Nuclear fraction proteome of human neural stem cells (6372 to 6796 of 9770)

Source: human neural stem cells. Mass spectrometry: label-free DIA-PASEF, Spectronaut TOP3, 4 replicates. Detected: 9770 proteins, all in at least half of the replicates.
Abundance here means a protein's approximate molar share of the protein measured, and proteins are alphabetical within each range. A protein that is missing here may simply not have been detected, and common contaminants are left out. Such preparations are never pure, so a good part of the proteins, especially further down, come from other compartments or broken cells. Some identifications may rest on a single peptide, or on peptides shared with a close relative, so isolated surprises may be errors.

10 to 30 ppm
ABCB10 (ATP-binding cassette sub-family B member 10, mitochondrial); ABCD1 (ATP-binding cassette sub-family D member 1); ABCD4 (Lysosomal cobalamin transporter ABCD4); ABHD5 (1-acylglycerol-3-phosphate O-acyltransferase ABHD5); ACAD11 (Acyl-CoA dehydrogenase family member 11); ACADS (Short-chain specific acyl-CoA dehydrogenase, mitochondrial); ADA (Adenosine deaminase); ADGRV1 (Adhesion G-protein coupled receptor V1); ADI1 (Acireductone dioxygenase); AIG1 (Androgen-induced gene 1 protein); AK4 (Adenylate kinase 4, mitochondrial); AK6 (Adenylate kinase isoenzyme 6); AMMECR1L (AMMECR1-like protein); ANAPC11 (Anaphase-promoting complex subunit 11); ANKRD52 (Serine/threonine-protein phosphatase 6 regulatory ankyrin repeat subunit C); ANKS1A (Ankyrin repeat and SAM domain-containing protein 1A); ARAP1 (Arf-GAP with Rho-GAP domain, ANK repeat and PH domain-containing protein 1); ARFGAP3 (ADP-ribosylation factor GTPase-activating protein 3).
ARIH2 (E3 ubiquitin-protein ligase ARIH2); ARL13B (ADP-ribosylation factor-like protein 13B); ASAP1 (Arf-GAP with SH3 domain, ANK repeat and PH domain-containing protein 1); ATF6 (Cyclic AMP-dependent transcription factor ATF-6 alpha); ATG13 (Autophagy-related protein 13); ATP13A3 (Polyamine-transporting ATPase 13A3); ATP1B2 (Sodium/potassium-transporting ATPase subunit beta-2); ATP5IF1 (ATPase inhibitor, mitochondrial); ATPAF1 (ATP synthase mitochondrial F1 complex assembly factor 1); ATXN3 (Ataxin-3); B3GALNT2 (UDP-GalNAc:beta-1,3-N-acetylgalactosaminyltransferase 2); B4GALNT4 (N-acetyl-beta-glucosaminyl-glycoprotein 4-beta-N-acetylgalactosaminyltransferase 1); BAG4 (BAG family molecular chaperone regulator 4); BAHD1 (Bromo adjacent homology domain-containing 1 protein); BCLAF3 (BCLAF1 and THRAP3 family member 3); BDP1 (Transcription factor TFIIIB component B'' homolog); BLOC1S2 (Biogenesis of lysosome-related organelles complex 1 subunit 2); BRF1 (Transcription factor IIIB 90 kDa subunit).
BRSK2 (Serine/threonine-protein kinase BRSK2); C15orf40 (UPF0235 protein C15orf40); CABLES2 (CDK5 and ABL1 enzyme substrate 2); CACNA2D1 (Voltage-dependent calcium channel subunit alpha-2/delta-1); CACUL1 (CDK2-associated and cullin domain-containing protein 1); CADPS2 (Calcium-dependent secretion activator 2); CALCOCO2 (Calcium-binding and coiled-coil domain-containing protein 2); CAMKV (CaM kinase-like vesicle-associated protein); CARNMT1 (Carnosine N-methyltransferase); CAVIN1 (Caveolae-associated protein 1); CBLB (E3 ubiquitin-protein ligase CBL-B); CCDC28B (Coiled-coil domain-containing protein 28B); CCNH (Cyclin-H); CDC25C (M-phase inducer phosphatase 3); CDC26 (Anaphase-promoting complex subunit CDC26); CDC45 (Cell division control protein 45 homolog); CDKL5 (Cyclin-dependent kinase-like 5); CENPE (Centromere-associated protein E).
CERT1 (Ceramide transfer protein); CHIC2 (Cysteine-rich hydrophobic domain-containing protein 2); CHKA (Choline kinase alpha); CHN1 (N-chimaerin); CHPF2 (Chondroitin sulfate glucuronyltransferase); CHPT1 (Cholinephosphotransferase 1); CHST3 (Carbohydrate sulfotransferase 3); CHST6 (Carbohydrate sulfotransferase 6); CHSY1 (Chondroitin sulfate synthase 1); CHURC1 (Protein Churchill); CIAO2A (Cytosolic iron-sulfur assembly component 2A); CIR1 (Corepressor interacting with RBPJ 1); CLCN5 (H(+)/Cl(-) exchange transporter 5); CLIP3 (CAP-Gly domain-containing linker protein 3); CLK2 (Dual specificity protein kinase CLK2); CLN5 (Bis(monoacylglycero)phosphate synthase CLN5); CLSPN (Claspin); CLSTN1 (Calsyntenin-1).
CLSTN3 (Calsyntenin-3); CNOT4 (CCR4-NOT transcription complex subunit 4); CNOT6 (CCR4-NOT transcription complex subunit 6); CNTN2 (Contactin-2); COG2 (Conserved oligomeric Golgi complex subunit 2); COG5 (Conserved oligomeric Golgi complex subunit 5); COMMD6 (COMM domain-containing protein 6); COMTD1 (Catechol O-methyltransferase domain-containing protein 1); CRLF3 (Cytokine receptor-like factor 3); CSNK1G1 (Casein kinase I isoform gamma-1); CTSZ (Cathepsin Z); CYB561D2 (Transmembrane reductase CYB561D2); CYB5R2 (NADH-cytochrome b5 reductase 2); DAAM2 (Disheveled-associated activator of morphogenesis 2); DHRS1 (Dehydrogenase/reductase SDR family member 1); DHRS4 (Dehydrogenase/reductase SDR family member 4); DIP2A (Disco-interacting protein 2 homolog A); DMRTA2 (Doublesex- and mab-3-related transcription factor A2).
DNAL1 (Dynein axonemal light chain 1); DNAL4 (Dynein axonemal light chain 4); DNMBP (Dynamin-binding protein); DONSON (Protein downstream neighbor of Son); DRAM2 (DNA damage-regulated autophagy modulator protein 2); DTL (Denticleless protein homolog); DTNB (Dystrobrevin beta); DTX4 (E3 ubiquitin-protein ligase DTX4); DUSP23 (Dual specificity protein phosphatase 23); EBF1 (Transcription factor COE1); EEIG1 (Early estrogen-induced gene 1 protein); EEPD1 (Endonuclease/exonuclease/phosphatase family domain-containing protein 1); EFNA2 (Ephrin-A2); EFR3A (Protein EFR3 homolog A); EGLN1 (Egl nine homolog 1); ELAPOR2 (Endosome/lysosome-associated apoptosis and autophagy regulator family member 2); ENO3 (Beta-enolase); EPB41L3 (Band 4.1-like protein 3).
ESCO2 (N-acetyltransferase ESCO2); ETV3 (ETS translocation variant 3); EXOG (Nuclease EXOG, mitochondrial); FADD (FAS-associated death domain protein); FAHD2A (Oxaloacetate tautomerase FAHD2A, mitochondrial); FAM171A1 (Protein FAM171A1); FBXO7 (F-box only protein 7); FIGN (Fidgetin); FKBP7 (Peptidyl-prolyl cis-trans isomerase FKBP7); FLRT2 (Leucine-rich repeat transmembrane protein FLRT2); FOSL2 (Fos-related antigen 2); FRMD5 (FERM domain-containing protein 5); FRY (Protein furry homolog); GABRA3 (Gamma-aminobutyric acid receptor subunit alpha-3); GAL3ST3 (Galactose-3-O-sulfotransferase 3); GALK1 (Galactokinase); GAN (Gigaxonin); GAS2L3 (GAS2-like protein 3).
GAS6 (Growth arrest-specific protein 6); GCAT (2-amino-3-ketobutyrate coenzyme A ligase, mitochondrial); GEMIN8 (Gem-associated protein 8); GLB1L2 (Beta-galactosidase-1-like protein 2); GLCCI1 (Glucocorticoid-induced transcript 1 protein); GNG3 (Guanine nucleotide-binding protein G(I)/G(S)/G(O) subunit gamma-3); GOLPH3L (Golgi phosphoprotein 3-like); GON4L (GON-4-like protein); GPATCH2 (G patch domain-containing protein 2); GPN3 (GPN-loop GTPase 3); GPT2 (Alanine aminotransferase 2); GRAMD4 (GRAM domain-containing protein 4); GSTM3 (Glutathione S-transferase Mu 3); GUSB (Beta-glucuronidase); GYG1 (Glycogenin-1); HAPLN1 (Hyaluronan and proteoglycan link protein 1); HDDC2 (5'-deoxynucleotidase HDDC2); HEATR5A (HEAT repeat-containing protein 5A).
HGH1 (Protein HGH1 homolog); HLA-B (HLA class I histocompatibility antigen, B alpha chain); HMCN1 (Hemicentin-1); HMOX1 (Heme oxygenase 1); HPS6 (BLOC-2 complex member HPS6); HS1BP3 (HCLS1-binding protein 3); HTRA1 (Serine protease HTRA1); ICMT (Protein-S-isoprenylcysteine O-methyltransferase); IFT22 (Intraflagellar transport protein 22 homolog); IGFBP3 (Insulin-like growth factor-binding protein 3); IL17RD (Interleukin-17 receptor D); IMPACT (Protein IMPACT); IQCE (IQ domain-containing protein E); ITGA3 (Integrin alpha-3); ITPKB (Inositol-trisphosphate 3-kinase B); KCTD1 (BTB/POZ domain-containing protein KCTD1); KDM5D (Lysine-specific demethylase 5D); KIF1A (Kinesin-like protein KIF1A).
KIF21B (Kinesin-like protein KIF21B); KIF27 (Kinesin-like protein KIF27); KLHL42 (Kelch-like protein 42); KMT5A (N-lysine methyltransferase KMT5A); LARP6 (La-related protein 6); LDLRAP1 (Low density lipoprotein receptor adapter protein 1); LGR4 (Leucine-rich repeat-containing G-protein coupled receptor 4); LHPP (Phospholysine phosphohistidine inorganic pyrophosphate phosphatase); LIPA (Lysosomal acid lipase/cholesteryl ester hydrolase); LIPE (Hormone-sensitive lipase); LIPG (Endothelial lipase); LSM7 (U6 snRNA-associated Sm-like protein LSm7); MAN2C1 (Alpha-mannosidase 2C1); MANBAL (Protein MANBAL); MAP2K3 (Dual specificity mitogen-activated protein kinase kinase 3); MAP3K7 (Mitogen-activated protein kinase kinase kinase 7); MAP6 (Microtubule-associated protein 6); MAPK12 (Mitogen-activated protein kinase 12).
MAPK7 (Mitogen-activated protein kinase 7); MARCHF6 (E3 ubiquitin-protein ligase MARCHF6); MASTL (Serine/threonine-protein kinase greatwall); MCEE (Methylmalonyl-CoA epimerase, mitochondrial); MCF2L (Guanine nucleotide exchange factor DBS); MED13L (Mediator of RNA polymerase II transcription subunit 13-like); MED21 (Mediator of RNA polymerase II transcription subunit 21); MEF2D (Myocyte-specific enhancer factor 2D); MEIS2 (Homeobox protein Meis2); MEMO1 (Protein MEMO1); MFSD5 (Molybdate-anion transporter); MGMT (Methylated-DNA--protein-cysteine methyltransferase); MICA (MHC class I polypeptide-related sequence A); MICALL1 (MICAL-like protein 1); MINPP1 (Multiple inositol polyphosphate phosphatase 1); MMP15 (Matrix metalloproteinase-15); MOXD1 (DBH-like monooxygenase protein 1); MPC1 (Mitochondrial pyruvate carrier 1).
MPDU1 (Mannose-P-dolichol utilization defect 1 protein); MRI1 (Methylthioribose-1-phosphate isomerase); MRPS17 (Small ribosomal subunit protein uS17m); MSTO1 (Protein misato homolog 1); MTCL3 (Microtubule cross-linking factor 3); MTFR1 (Mitochondrial fission regulator 1); MTMR12 (Myotubularin-related protein 12); MUL1 (Mitochondrial ubiquitin ligase activator of NFKB 1); MYDGF (Myeloid-derived growth factor); N4BP2L2 (NEDD4-binding protein 2-like 2); NAALADL1 (Aminopeptidase NAALADL1); NAGLU (Alpha-N-acetylglucosaminidase); NBEA (Neurobeachin); NCDN (Neurochondrin); NDEL1 (Nuclear distribution protein nudE-like 1); NDFIP1 (NEDD4 family-interacting protein 1); NECAB2 (N-terminal EF-hand calcium-binding protein 2); NEK7 (Serine/threonine-protein kinase Nek7).
NELL2 (Protein kinase C-binding protein NELL2); NENF (Neudesin); NETO2 (Neuropilin and tolloid-like protein 2); NFATC2 (Nuclear factor of activated T-cells, cytoplasmic 2); NFATC4 (Nuclear factor of activated T-cells, cytoplasmic 4); NIT1 (Deaminated glutathione amidase); NKIRAS2 (NF-kappa-B inhibitor-interacting Ras-like protein 2); NOMO1 (BOS complex subunit NOMO1); NPRL3 (GATOR1 complex protein NPRL3); NPY2R (Neuropeptide Y receptor type 2); NQO1 (NAD(P)H dehydrogenase [quinone] 1); NT5C (5'(3')-deoxyribonucleotidase, cytosolic type); NT5DC3 (5'-nucleotidase domain-containing protein 3); NUAK1 (NUAK family SNF1-like kinase 1); NUDT11 (Diphosphoinositol polyphosphate phosphohydrolase 3-beta); ORMDL1 (ORM1-like protein 1); OSBPL10 (Oxysterol-binding protein-related protein 10); OSBPL3 (Oxysterol-binding protein-related protein 3).
OTUD7B (OTU domain-containing protein 7B); OXR1 (Oxidation resistance protein 1); PALM3 (Paralemmin-3); PCBD1 (Pterin-4-alpha-carbinolamine dehydratase); PCDH19 (Protocadherin-19); PCSK5 (Proprotein convertase subtilisin/kexin type 5); PDE1B (Dual specificity calcium/calmodulin-dependent 3',5'-cyclic nucleotide phosphodiesterase 1B); PDPK1 (3-phosphoinositide-dependent protein kinase 1); PDSS2 (All trans-polyprenyl-diphosphate synthase PDSS2); PDXDC1 (Pyridoxal-dependent decarboxylase domain-containing protein 1); PEX12 (Peroxisome assembly protein 12); PEX5 (Peroxisomal targeting signal 1 receptor); PGAP3 (GPI-specific phospholipase A2-like PGAP3); PHC3 (Polyhomeotic-like protein 3); PIGQ (Phosphatidylinositol N-acetylglucosaminyltransferase subunit Q); PIGW (Glucosaminyl-phosphatidylinositol-acyltransferase PIGW); PIGX (GPI alpha-1,4-mannosyltransferase I, stabilizing subunit); PISD (Phosphatidylserine decarboxylase proenzyme, mitochondrial).
PJA2 (E3 ubiquitin-protein ligase Praja-2); PLA2G15 (Lysosomal phospholipase A and acyltransferase); PLBD1 (Phospholipase B-like 1); PLCD3 (1-phosphatidylinositol 4,5-bisphosphate phosphodiesterase delta-3); PLD2 (Phospholipase D2); PLEKHG2 (Pleckstrin homology domain-containing family G member 2); PLEKHM2 (Pleckstrin homology domain-containing family M member 2); PLOD2 (Procollagen-lysine,2-oxoglutarate 5-dioxygenase 2); PLSCR3 (Phospholipid scramblase 3); PLXNA3 (Plexin-A3); PLXND1 (Plexin-D1); PMVK (Phosphomevalonate kinase); POLR2M (DNA-directed RNA polymerase II subunit GRINL1A); POLR3GL (DNA-directed RNA polymerase III subunit RPC7-like); PPOX (Protoporphyrinogen oxidase); PPP1R14B (Protein phosphatase 1 regulatory subunit 14B); PPP2R5A (Serine/threonine-protein phosphatase 2A 56 kDa regulatory subunit alpha isoform); PRDM4 (PR domain zinc finger protein 4).
PRTFDC1 (Phosphoribosyltransferase domain-containing protein 1); PSME4 (Proteasome activator complex subunit 4); PSMG3 (Proteasome assembly chaperone 3); PSTPIP2 (Proline-serine-threonine phosphatase-interacting protein 2); PUS10 (tRNA pseudouridine synthase Pus10); PVR (Poliovirus receptor); Q6ZSR9 (Uncharacterized protein FLJ45252); R3HCC1 (R3H and coiled-coil domain-containing protein 1); R3HDM1 (R3H domain-containing protein 1); RABGGTA (Geranylgeranyl transferase type-2 subunit alpha); RALGAPA1 (Ral GTPase-activating protein subunit alpha-1); RBM7 (RNA-binding protein 7); REEP2 (Receptor expression-enhancing protein 2); REEP6 (Receptor expression-enhancing protein 6); RELA (Transcription factor p65); RELL1 (RELT-like protein 1); RESF1 (Retroelement silencing factor 1); REV1 (DNA repair protein REV1).
REXO1 (RNA exonuclease 1 homolog); RGPD5 (RANBP2-like and GRIP domain-containing protein 5/6); RHBDD1 (Rhomboid-related protein 4); RHBDD3 (Rhomboid domain-containing protein 3); RICTOR (Rapamycin-insensitive companion of mTOR); RIPOR1 (Rho family-interacting cell polarization regulator 1); RMC1 (Regulator of MON1-CCZ1 complex); RNF113A (E3 ubiquitin-protein ligase RNF113A); RNF114 (E3 ubiquitin-protein ligase RNF114); RNF145 (RING finger protein 145); RNF167 (E3 ubiquitin-protein ligase RNF167); RRM2B (Ribonucleoside-diphosphate reductase subunit M2 B); RTN2 (Reticulon-2); S100A8 (Protein S100-A8); S1PR1 (Sphingosine 1-phosphate receptor 1); S1PR3 (Sphingosine 1-phosphate receptor 3); SEMA3A (Semaphorin-3A); SEMA4F (Semaphorin-4F).
SENP2 (Sentrin-specific protease 2); SERF1A (Small EDRK-rich factor 1); SERPINB9 (Serpin B9); SETD7 (Histone-lysine N-methyltransferase SETD7); SFXN4 (Sideroflexin-4); SGPP1 (Sphingosine-1-phosphate phosphatase 1); SH3GLB1 (Endophilin-B1); SHISA4 (Protein shisa-4); SHPK (Sedoheptulokinase); SHROOM4 (Protein Shroom4); SIRT2 (NAD-dependent protein deacetylase sirtuin-2); SLC12A6 (Solute carrier family 12 member 6); SLC16A3 (Monocarboxylate transporter 4); SLC22A23 (Solute carrier family 22 member 23); SLC26A2 (Sulfate transporter); SLC30A5 (Proton-coupled zinc antiporter SLC30A5); SLC35E1 (Solute carrier family 35 member E1); SLC35F1 (Solute carrier family 35 member F1).
SLC43A3 (Equilibrative nucleobase transporter 1); SLFN13 (Schlafen family member 13); SLITRK5 (SLIT and NTRK-like protein 5); SMG9 (Nonsense-mediated mRNA decay factor SMG9); SNX33 (Sorting nexin-33); SOX6 (Transcription factor SOX-6); SPDL1 (Protein Spindly); SPICE1 (Spindle and centriole-associated protein 1); SPIN3 (Spindlin-3); SPINT1 (Kunitz-type protease inhibitor 1); SPRYD4 (SPRY domain-containing protein 4); SRY (Sex-determining region Y protein); ST6GALNAC3 (Alpha-N-acetylgalactosaminide alpha-2,6-sialyltransferase 3); STARD7 (StAR-related lipid transfer protein 7, mitochondrial); STX1B (Syntaxin-1B); STX2 (Syntaxin-2); STXBP6 (Syntaxin-binding protein 6); SUMO1 (Small ubiquitin-related modifier 1).
SYNRG (Synergin gamma); TANC2 (Protein TANC2); TARS3 (Threonine--tRNA ligase 2, cytoplasmic); TBC1D31 (TBC1 domain family member 31); TBCK (TBC domain-containing protein kinase-like protein); TCEAL4 (Transcription elongation factor A protein-like 4); TCN2 (Transcobalamin-2); TECPR2 (Tectonin beta-propeller repeat-containing protein 2); TESC (Calcineurin B homologous protein 3); TEX2 (Testis-expressed protein 2); THG1L (Probable tRNA(His) guanylyltransferase); THRA (Thyroid hormone receptor alpha); TIMM29 (Mitochondrial import inner membrane translocase subunit Tim29); TMED8 (Protein TMED8); TMEM126B (Complex I assembly factor TMEM126B, mitochondrial); TMEM181 (Transmembrane protein 181); TMEM184B (Transmembrane protein 184B); TMEM184C (Transmembrane protein 184C).
TMEM256 (Transmembrane protein 256); TMPPE (Transmembrane protein with metallophosphoesterase domain); TNIK (TRAF2 and NCK-interacting protein kinase); TNS3 (Tensin-3); TOM1L2 (TOM1-like protein 2); TOR2A (Torsin-2A); TPCN1 (Two pore channel protein 1); TPD52 (Tumor protein D52); TRAF6 (TNF receptor-associated factor 6); TRAPPC12 (Trafficking protein particle complex subunit 12); TRAPPC9 (Trafficking protein particle complex subunit 9); TRNT1 (CCA tRNA nucleotidyltransferase 1, mitochondrial); TRPM4 (Transient receptor potential cation channel subfamily M member 4); TSC2 (Tuberin); TSEN54 (tRNA-splicing endonuclease subunit Sen54); TTC33 (Tetratricopeptide repeat protein 33); TUT7 (Terminal uridylyltransferase 7); TYW1 (S-adenosyl-L-methionine-dependent tRNA 4-demethylwyosine synthase TYW1).
UBE2B (Ubiquitin-conjugating enzyme E2 B); UBE2E2 (Ubiquitin-conjugating enzyme E2 E2); UBE2L6 (Ubiquitin/ISG15-conjugating enzyme E2 L6); UCK2 (Uridine-cytidine kinase 2); UNK (RING finger protein unkempt homolog); UPF3A (Regulator of nonsense transcripts 3A); UQCC5 (Ubiquinol-cytochrome c reductase complex assembly factor 5); URM1 (Ubiquitin-related modifier 1); USP30 (Ubiquitin carboxyl-terminal hydrolase 30); USP34 (Ubiquitin carboxyl-terminal hydrolase 34); USP44 (Ubiquitin carboxyl-terminal hydrolase 44); UTP23 (rRNA-processing protein UTP23 homolog); UTY (Histone demethylase UTY); VAC14 (Protein VAC14 homolog); VPS13C (Intermembrane lipid transfer protein VPS13C); VPS18 (Vacuolar protein sorting-associated protein 18 homolog); VPS54 (Vacuolar protein sorting-associated protein 54); WDR4 (tRNA (guanine-N(7)-)-methyltransferase non-catalytic subunit WDR4).
WDR91 (WD repeat-containing protein 91); WWC3 (Protein WWC3); YIPF3 (Protein YIPF3); ZBED1 (E3 SUMO-protein ligase ZBED1); ZBTB17 (Zinc finger and BTB domain-containing protein 17); ZBTB24 (Zinc finger and BTB domain-containing protein 24); ZCCHC7 (Zinc finger CCHC domain-containing protein 7); ZDHHC5 (Palmitoyltransferase ZDHHC5); ZFP41 (Zinc finger protein 41 homolog); ZFP90 (Zinc finger protein 90 homolog); ZFY (Zinc finger Y-chromosomal protein); ZFYVE21 (Zinc finger FYVE domain-containing protein 21); ZIC1 (Zinc finger protein ZIC 1); ZMAT3 (Zinc finger matrin-type protein 3); ZNF121 (Zinc finger protein 121); ZNF134 (Zinc finger protein 134); ZNF212 (Zinc finger protein 212); ZNF250 (Zinc finger protein 250).
ZNF334 (Zinc finger protein 334); ZNF397 (Zinc finger protein 397); ZNF446 (Zinc finger protein 446); ZNF460 (Zinc finger protein 460); ZNF518A (Zinc finger protein 518A); ZNF518B (Zinc finger protein 518B); ZNF568 (Zinc finger protein 568); ZNF800 (Zinc finger protein 800); ZNF839 (Zinc finger protein 839); ZSCAN20 (Zinc finger and SCAN domain-containing protein 20); ZYG11B (Protein zyg-11 homolog B).